**MRPL13 39S ribosomal protein L13, mitochondrial, Sus scrofa**

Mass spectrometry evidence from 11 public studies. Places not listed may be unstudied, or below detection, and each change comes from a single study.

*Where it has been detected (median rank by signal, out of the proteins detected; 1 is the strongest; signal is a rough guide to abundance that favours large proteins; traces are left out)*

- anterior pituitary cells: #880 of 6400 (1 study)
- granulosa cells: #1300 of 3100 (1 study)
- right ventricle: #1700 of 5000 (1 study)
- left ventricle: #1800 of 5000 (1 study)
- pancreatic ductal organoids: #2600 of 8300 (1 study)
- left atrium: #2100 of 5200 (1 study)
- right atrium: #2400 of 5200 (1 study)
- heart left ventricle: #2100 of 3500 (1 study)
- liver: #2800 of 5600 (1 study)
- proximal colon: #2300 of 3500 (1 study)
- cerebral cortex: #3100 of 4600 (1 study)
- pituitary gland: #3700 of 6400 (1 study)
- pancreas: #4000 of 6500 (2 studies)